Caenorhabditis elegans CELE_F45H10.2, Cytochrome b-c1 complex subunit 8 [O45525]

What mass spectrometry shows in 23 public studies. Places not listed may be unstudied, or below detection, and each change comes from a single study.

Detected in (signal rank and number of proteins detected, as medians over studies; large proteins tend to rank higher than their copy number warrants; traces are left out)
- young adult  no. 530 of 4900 (3 studies, 340 to 3100)
- adult worm  no. 360 of 2100 (1 study)
- whole body  no. 680 of 5100 (5 studies, 210 to 3600)
- intestine  no. 650 of 2100 (1 study)
- whole worm  no. 580 of 1400 (1 study)
- whole animal  no. 1100 of 5000 (3 studies, 730 to 3000)
- gonad  no. 820 of 2500 (1 study)
- germline  no. 480 of 720 (1 study)
- larva  no. 1100 of 3300 (1 study)
- dauer larva  no. 1400 of 3100 (1 study)
- whole organism  no. 1600 of 3800 (5 studies, 330 to 1700)

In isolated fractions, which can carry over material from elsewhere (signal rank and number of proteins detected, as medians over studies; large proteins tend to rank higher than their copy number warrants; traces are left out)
- whole animal, polysomes  no. 430 of 2900 (1 study)
- whole-animal lysate, insoluble fraction  no. 740 of 2700 (1 study)

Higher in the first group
- whole adult C. elegans worms; daf-2(e1370) vs wild type, both at day 15 of adulthood: 2.2× (n=4)

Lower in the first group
- insoluble fraction of lysate from non-synchronized hsp-17 deletion Caenorhabditis elegans heated at 37 °C; added Sip1 vs no added chaperone: 2.5× (n=4)
- whole adult C. elegans worms; day 5 vs day 1 of adulthood, wild type: 1.7× (n=4)
- whole adult C. elegans worms; day 15 vs day 1 of adulthood, wild type: 2.4× (n=4)

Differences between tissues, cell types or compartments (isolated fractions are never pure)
- Caenorhabditis elegans; gonad vs intestine, tissue pooled from five worms: 3.2× lower (n=4)
- Caenorhabditis elegans; gonad vs intestine: 2.5× lower (n=3)